## MTK2 – Methylthioribose kinase 2 in Oryza sativa

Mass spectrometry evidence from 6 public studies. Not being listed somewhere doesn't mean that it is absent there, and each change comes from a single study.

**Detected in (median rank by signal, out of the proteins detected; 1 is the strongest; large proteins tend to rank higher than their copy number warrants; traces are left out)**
leaf — no. 1300 of 6200 (5 studies, 670 to 1500)
leaf (Oryza sativa with Magnaporthe oryzae) — no. 1200 of 2300 (1 study)
seedling — no. 2100 of 4200 (1 study)
seed — no. 3000 of 6000 (1 study)

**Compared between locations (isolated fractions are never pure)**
seed vs leaf, in Oryza sativa: 2.7x lower (n=3)